# LD02979p (RanBP3) in Drosophila melanogaster

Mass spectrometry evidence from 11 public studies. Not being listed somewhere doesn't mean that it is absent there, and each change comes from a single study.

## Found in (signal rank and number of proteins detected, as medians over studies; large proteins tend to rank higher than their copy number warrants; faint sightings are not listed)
- embryo [#630 of 1600 (1 study)]
- S2R+ cells [#1100 of 4200 (1 study)]
- testis [#1400 of 5700 (1 study)]
- S2 cells [#750 of 1400 (1 study)]
- S2 cells (Drosophila melanogaster with Cricket paralysis virus) [#760 of 1400 (1 study)]
- larva [#1500 of 5100 (2 studies, 1300 to 1700)]
- head [#2300 of 5300 (3 studies, 2200 to 2400)]
- whole body [#2300 of 4900 (2 studies, 1500 to 3000)]
- prepupa [#3100 of 6900 (1 study)]

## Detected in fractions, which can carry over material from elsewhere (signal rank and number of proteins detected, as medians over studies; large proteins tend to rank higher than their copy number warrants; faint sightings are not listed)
- L2-4 cells, cytoplasm [#540 of 3300 (1 study)]
- L2-4 cells, membranes [#980 of 3900 (1 study)]
- L2-4 cells, soluble nuclear extract [#1100 of 3800 (1 study)]